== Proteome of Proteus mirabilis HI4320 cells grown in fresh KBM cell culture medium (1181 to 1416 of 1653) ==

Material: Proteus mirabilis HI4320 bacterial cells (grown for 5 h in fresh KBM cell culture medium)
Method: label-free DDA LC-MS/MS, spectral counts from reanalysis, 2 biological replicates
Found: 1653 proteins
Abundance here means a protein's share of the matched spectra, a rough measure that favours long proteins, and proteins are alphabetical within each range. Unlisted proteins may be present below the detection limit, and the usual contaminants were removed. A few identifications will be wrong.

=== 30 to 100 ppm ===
gene name,protein id,name
A0A1L5JQ92,A0A1L5JQ92,Uncharacterized protein
A0A379FI71,A0A379FI71,Holliday junction resolvase
A0AAJ4RF32,A0AAJ4RF32,Lipoprotein
acpD,A0A2X1XQ92,FMN dependent NADH:quinone oxidoreductase
acpS_1,A0A1Z1ST55,Holo-[acyl-carrier-protein] synthase
alr,A0A1Z1SQS4,Alanine racemase
AM402_00810,A0AAJ1DHV5,Gamma carbonic anhydrase family protein
AM402_02550,A0A1Z1SQ25,Tricarballylate dehydrogenase
AM402_02835,A0AAJ3XY97,ATP-binding cassette domain-containing protein
AM402_03205,A0A1Z1SR88,DUF799 domain-containing protein
AM402_03530,A0A1Z1SRV4,Hydrolase
AM402_03740,A0A1Z1SQP4,Protein of uncharacterized function (DUF416)
AM402_03750,A0A1Z1SRV6,DUF1481 domain-containing protein
AM402_04925,A0AAJ0Y9E5,Transcriptional regulator
AM402_05200,A0AAJ0Y754,Nucleotidyl transferase AbiEii/AbiGii toxin family protein
AM402_07095,A0AAJ3Y2P5,DeoR family transcriptional regulator
AM402_07215,A0AAJ0YBW4,Choloylglycine hydrolase
AM402_07225,A0AAJ0YBX3,Tellurite resistance methyltransferase TehB
AM402_08025,A0AAJ1DIL4,Lipoprotein
AM402_08205,A0A1Z1SUT2,Cupin domain-containing protein
AM402_08450,A0AAN3YV32,Fimbrial protein
AM402_08915,A0A1Z1SU49,ATPase
AM402_09485,A0A1Z1SV06,Acyl-CoA thioesterase
AM402_10570,A0AAJ0YEA3,Transcriptional regulator
AM402_10610,A0AAJ0YCN6,Sugar dehydrogenase
AM402_10625,A0A1Z1SU88,DUF4822 domain-containing protein
AM402_10820,A0AAJ0WJS3,Putative NAD(P)H nitroreductase
AM402_10935,A0AAJ4CNA0,Oligopeptide ABC transporter substrate-binding protein OppA
AM402_11085,A0AAJ1DF97,ATP-binding protein
AM402_11325,A0AAJ3Y4V9,LysR family transcriptional regulator
AM402_11685,A0A1Z1SXE9,Host specificity protein
AM402_12230,A0AAJ3Y467,Transcriptional regulator
AM402_12370,A0AAJ0Y877,Protein CyaE
AM402_12470,A0AAJ0YDB7,Methionine gamma-lyase
AM402_12530,A0A1Z1SV76,Acetyltransferase
AM402_12860,A0AAJ0YAE7,YdbH family protein
AM402_13585,A0A1Z1SWM9,Lipoprotein
AM402_14295,A0AAJ4RLD0,Outer membrane-specific lipoprotein transporter subunit LolC
AM402_14570,A0AAJ1DFB0,Inner membrane protein YejM
AM402_15000,A0AAJ4RKZ0,TIGR01666 family membrane protein
AM402_15305,A0AAJ0Y5K5,Type VI secretion system ImpA family N-terminal domain-containing protein
AM402_15615,A0AAJ0Y6M3,HAAAP family serine/threonine permease
AM402_17140,A0AAJ0Y891,Bifunctional 2-acylglycerophosphoethanolamine acyltransferase/acyl-ACP synthetase
AM402_17195,A0AAJ4RHZ0,CsbD family protein
AM402_17245,A0A1Z1SXU5,Amidotransferase
AM402_17325,A0A1Z1SXX1,YGGT family
AM402_17345,A0AAJ4CLU4,DUF2884 family protein
AM402_17945,A0AAJ1DG25,ornithine decarboxylase
AM402_19135,A0A1Z1SYV4,"Oxidoreductase, cytochrome b subunit"
AM402_19190,A0AAJ0YCG7,Exonuclease
AM402_19215,A0A1Z1SZM0,Lipoprotein
AM402_19640,A0AAJ0YAL2,AraC family transcriptional regulator
AM402_20390,A0AAJ0YAE0,Uncharacterized protein
ansA,A0A1Z1SW29,L-asparaginase 1
argE,A0AAJ0Y9A3,Acetylornithine deacetylase
argF,A0A1Z1T0B8,Ornithine carbamoyltransferase
asmA,A0A2X2C701,Assembly protein
chbB,A0A075TE48,"PTS system N,N'-diacetylchitobiose-specific EIIB component"
cheR,A0A1Z1SUH4,Chemotaxis protein methyltransferase
cheZ,A0A379GGG1,Protein phosphatase CheZ
cirA,A0A2X2C2T2,Putative outer membrane receptor
clpS,A0A1Z1SWW6,ATP-dependent Clp protease adapter protein ClpS
cls,A0AAJ3Y6N0,Cardiolipin synthase A
cmoA,A0A1Z1SVI3,Carboxy-S-adenosyl-L-methionine synthase
coaBC,A0AAJ0Y9G5,Coenzyme A biosynthesis bifunctional protein CoaBC
coaE,A0A1Z1STZ7,Dephospho-CoA kinase
codB,A0A379GHG3,Cytosine permease
creA,A0AAJ3Y152,Protein CreA
cspD,A0AAJ4CM25,Cold shock-like protein CspD
cydB,A0A379FHB1,Cytochrome D ubiquinol oxidase subunit II
cysB,A0A1Z1SWG0,Cys regulon transcriptional activator (LysR-family transcriptional regulator)
cysQ,A0AAJ0Y9U7,"3'(2'),5'-bisphosphate nucleotidase CysQ"
deoC_1,A0A1Z1T081,Deoxyribose-phosphate aldolase
dnaQ,A0AAJ0Y6G0,DNA polymerase III subunit epsilon
drgA,A0A379GH17,Nitroreductase
dtpT,A0A1Z1STN5,Di-/tripeptide transporter
dusB,A0A379FK31,tRNA-dihydrouridine synthase B
fabG_3,A0A2X2C7K3,Short-chain dehydrogenase
fdx,A0A1Z1SUJ9,2Fe-2S ferredoxin
fieF,A0A1Z1ST49,Cation efflux protein
fimC_3,A0A1Z1T1B0,Fimbrial chaperone
fkpB,A0A1Z1T0D3,Peptidyl-prolyl cis-trans isomerase
flgK,A0AAJ0YBT1,Flagellar hook-associated protein 1
flgN,P96975,Flagella synthesis protein FlgN
fliF,A0AAN3YXQ9,Flagellar M-ring protein
fliL,A0A1Z1SV62,Flagellar protein FliL
frmB,A0A379FHX5,S-formylglutathione hydrolase
galR,A0A2X2BHW4,Galactose operon repressor (LacI-family transcriptional regulator)
gcvR,A0A1Z1SUR7,Glycine cleavage system transcriptional repressor
ghrA,A0AAN3YWD8,Glyoxylate/hydroxypyruvate reductase GhrA
glnG,A0AAJ4RJ77,DNA-binding transcriptional regulator NtrC
hemA,A0A1Z1SWF9,Glutamyl-tRNA reductase
hisC,A0AAJ1DET1,Histidinol-phosphate aminotransferase
hisI,A0AAJ0Y5N8,Histidine biosynthesis bifunctional protein HisIE
hit,A0A2X2CD61,HIT domain
hrpB,A0AAN4CB81,ATP-dependent helicase HrpB
hyfB,A0AAJ0SJC6,Hydrogenase 4 subunit B
hypF,A0AAN3YVQ1,Carbamoyltransferase HypF
HZ283_13150,A0A7D5W2D5,histidine kinase
HZ283_18655,A0A7D6A303,DUF4026 domain-containing protein
HZ283_18990,A0A7D6A8X8,DUF2058 domain-containing protein
I3679_009685,A0A2X1Z4Y5,Lipoprotein
I3679_014495,A0ABD5LZB4,Lipid IV(A) 4-amino-4-deoxy-L-arabinosyltransferase
I3679_015700,A0ABD5LWT8,YdhW family putative oxidoreductase system protein
I3679_018145,A0ABD5LZJ5,DUF484 domain-containing protein
I3679_021005,A0ABD5LVL5,Dihydrodipicolinate synthase family protein
icmH,A0AAN3YV66,Type IVB secretion system protein IcmH/DotU
ilvD_1,A0A379FE76,Dihydroxy-acid dehydratase
ispC,A0AAN4C9Z7,1-deoxy-D-xylulose 5-phosphate reductoisomerase
kduI,A0A1Z1STD0,4-deoxy-L-threo-5-hexosulose-uronate ketol-isomerase
kefB,A0AAJ4RK30,Glutathione-regulated potassium-efflux system protein KefB
lgt,A0AAN3YV00,Phosphatidylglycerol--prolipoprotein diacylglyceryl transferase
lnt,A0A1Z1SYW4,Apolipoprotein N-acyltransferase
lolA,A0A1Z1SY26,Outer-membrane lipoprotein carrier protein
lplA,A0AAN3YTY8,Lipoate-protein ligase A
lptC,A0A1Z1SZW8,Lipopolysaccharide export system protein LptC
lpxB_2,A0A379GB31,Lipid-A-disaccharide synthase
lysA,A0AAJ3Y1G9,Diaminopimelate decarboxylase
macB,A0A379FGU7,Macrolide transporter ATP-binding /permease protein
matP,A0A2X1XD94,Macrodomain Ter protein
mdtN,A0A1Z1SV57,Multidrug resistance protein MdtN
metJ,A0A1Z1SPD7,Met repressor
metQ_2,A0A2X2BND6,Putative lipoprotein
mioC,A0ABD5LVC1,FMN-binding protein MioC
moaA,A0AAJ0Y6T7,"GTP 3',8-cyclase"
moaC,A0A1Z1SYV9,Cyclic pyranopterin monophosphate synthase
mobB,A0A1Z1SR62,Molybdopterin-guanine dinucleotide biosynthesis protein B
motB,A0A1Z1SV27,Chemotaxis protein (Motility protein B)
mrdA,A0A1Z1T0H4,"Peptidoglycan D,D-transpeptidase MrdA"
mrpA,A0A1Z1T017,MR/P fimbria major subunit MrpA
mrpD,Q51905,MrpD protein
murD,A0AAJ4RIL3,UDP-N-acetylmuramoylalanine--D-glutamate ligase
murQ_1,A0A379EZY3,Phosphosugar binding/isomerase
mutM,A0A379F0E6,Formamidopyrimidine-DNA glycosylase
mutT,A0A379GET1,8-oxo-dGTP diphosphatase
nadK,A0AAJ0Y9W4,NAD kinase
naiP,A0A379FIX1,MFS-family transporter
namA,A0A379GGC6,NADH-dependent flavin oxidoreductase
NCTC10975_02850,A0A2X2BN90,Phosphotransferase/phosphoserine phosphatase
NCTC10975_04674,A0A379EZM1,YtxH domain-containing protein
NCTC10975_04824,A0A2X2C339,Uncharacterized protein
NCTC11938_03373,A0A379GDQ7,Uncharacterized protein
NCTC11938_03700,A0A379GEI9,Uncharacterized protein
NCTC11938_04074,A0A379GFN9,Lipoprotein
NCTC11938_04135,A0A367D2T1,Acetyltransferase
NCTC11938_04154,A0A379GFW6,"Cell division inhibitor, NAD(P)-binding protein"
NCTC11938_04857,A0A379GHY4,Antibiotic biosynthesis monooxygenase
nfi,A0A379GCW6,Endonuclease V
nqrB,A0A1Z1SZ05,Na(+)-translocating NADH-quinone reductase subunit B
nupX,A0A1Z1SRL2,Nucleoside permease
oppC,A0A1Z1SV91,Oligopeptide transport system permease protein OppC
pdxA,A0AAJ0Y968,4-hydroxythreonine-4-phosphate dehydrogenase
phoP,A0A1Z1SWC2,DNA-binding transcriptional regulator PhoP
phoU,A0A1Z1SRP2,Phosphate-specific transport system accessory protein PhoU
ppx,A0A1Z1SU13,Exopolyphosphatase
priB,A0A1Z1SP00,Replication restart protein PriB
prkB,A0A1Z1SQP1,Phosphoribulokinase
pspF,A0A379GI34,Phage shock protein operon transcriptional activator
pstS,A0A1Z1SRN6,Phosphate-binding protein PstS
pta,A0AAN4C8E0,Autotransporter Pta
PW210_001260,A0AAN3YTM4,Amidohydrolase
PW210_001583,A0AAN3YSH0,Pyridoxamine 5'-phosphate oxidase family protein
PW210_001922,A0AAN4CBR6,Intracellular growth attenuator family protein
PW210_002013,A0AAN3YXG2,Thiamine-binding periplasmic protein
PW210_003444,A0AAJ3XYT5,1-acyl-sn-glycerol-3-phosphate acyltransferase
PW210_003763,A0AAN3YXW5,Sugar phosphatase
qseG,A0A2X2CAG3,Quorum-sensing regulator protein G
queD,A0AAJ0YDQ1,"6-carboxy-5,6,7,8-tetrahydropterin synthase"
rarA,A0A1Z1SZV4,Replication-associated recombination protein A
rbsR_2,A0A379GDN1,LacI-family transcriptional regulator
rcsF,A0A379GB08,Outer membrane lipoprotein RcsF
rdoA,A0A1Z1SQN1,Stress response kinase A
recB,A0AAN4CBS8,RecBCD enzyme subunit RecB
rep,A0A1Z1SQD3,ATP-dependent DNA helicase Rep
rluF,A0AAJ3XZM7,Pseudouridine synthase
rne_1,A0A2X2BH12,Ribonuclease E
rnhB,A0A1Z1SS35,Ribonuclease HII
rob_6,A0A1Z1SVM6,AraC family transcriptional regulator
rpmE2,A0A1Z1SQ09,Large ribosomal subunit protein bL31B
rpmH,P22836,Large ribosomal subunit protein bL34
rpoH,P50509,RNA polymerase sigma factor RpoH
rppH_1,A0A1Z1SW98,ADP-ribose pyrophosphatase
rraB,A0A1Z1T0X7,Regulator of ribonuclease activity B
rseB,A0AAJ0Y9Q1,Sigma-E factor regulatory protein RseB
selD,A0AAJ1DFG1,"Selenide, water dikinase"
setR,A0A0V8SAJ0,Transcriptional regulator
sirB1,A0A1Z1SVK3,Invasion regulator SirB1
sitB,A0A1Z1SVW6,Iron ABC transporter permease
sixA,A0A1Z1STD4,Phosphohistidine phosphatase
smtA,A0A1Z1SYA8,tRNA 5-carboxymethoxyuridine methyltransferase
sodC,A0A379GHW9,Superoxide dismutase
sra,A0A1Z1SVT4,Stationary-phase-induced ribosome-associated protein
surE,A0ABD5LQF0,5'/3'-nucleotidase SurE
terB,Q9S404,TerB
tesB,A0AAN3YS31,Acyl-CoA thioesterase 2
tmk,A0AAN3YV21,Thymidylate kinase
tolA,A0AAN3YTI9,Cell envelope integrity protein TolA
tolR,A0AAJ1DG35,Tol-Pal system protein TolR
trg,A0A379GCT1,Methyl-accepting chemotaxis protein
trmD,A0A1Z1SXR6,tRNA (guanine-N(1)-)-methyltransferase
trmH,A0A1Z1SQG1,tRNA (guanosine(18)-2'-O)-methyltransferase
trpR,A0A1Z1SZ31,Trp operon repressor
truD,A0AAN4CCY6,tRNA pseudouridine synthase D
tsaB,A0A7D5W6I0,tRNA threonylcarbamoyladenosine biosynthesis protein TsaB
tsaC,A0AAJ0WJ18,Threonylcarbamoyl-AMP synthase
tssA,A0A1Z1SWV9,TssM
tssL,A0A2X2C2B4,TssL
tus,A0A379GI19,DNA replication terminus site-binding protein
tusD,A0A1Z1SRX9,Sulfurtransferase TusD
ubiU,Q9ZA85,Ubiquinone biosynthesis protein UbiU
ubiX,A0ABD5LTF1,Flavin prenyltransferase UbiX
ulaB,A0A2X1XNF1,PTS system EIIB component
uppS,A0A1Z1ST99,"Ditrans,polycis-undecaprenyl-diphosphate synthase ((2E,6E)-farnesyl-diphosphate specific)"
ureG,A0AAJ0YAL3,Urease accessory protein UreG
uvrA_3,A0A2X2BN78,UvrABC system protein A
waaC,E0YP81,Lipopolysaccharide heptosyltransferase 1
waaE,E0YP68,WaaE
waaF,E0YP80,Lipopolysaccharide heptosyltransferase 2
wamD,E0YP82,WamD
wecF,A0AAJ4RFQ8,TDP-N-acetylfucosamine:lipid II N-acetylfucosaminyltransferase
yabI,A0A1Z1T082,DedA family protein
ybeY,A0A1Z1SXL2,Endoribonuclease YbeY
ybhF_1,A0A367D0W6,"ABC transporter, ATP-binding protein"
yedE,A0AAJ0YC89,Selenium metabolism membrane protein YedE/FdhT
yetF,A0A1Z1SYE6,DUF421 domain-containing protein
yfbR_1,A0A2X2BIU3,5'-nucleotidase yfbR
ygdR,A0A1Z1SV26,Lipoprotein
yhjK,A0A1Z1SRU3,HAMP domain-containing protein
yjcD,A0A1Z1T093,Permease
ynfB,A0A1Z1SVY0,Protein of uncharacterized function (DUF1283)
yqgE,A0A2X2BXL4,UPF0301 protein NCTC10975_03519
yqiC,A0A1Z1SS00,Ubiquinone biosynthesis accessory factor UbiK
yqjE,A0A379FJV1,Inner membrane protein yqjE
ytfP,A0A1Z1SNW9,Gamma-glutamylcyclotransferase family protein YtfP
znuA,A0A379GIU8,High-affinity zinc uptake system protein ZnuA
zur,A0AAJ4RHQ4,Zinc uptake transcriptional repressor Zur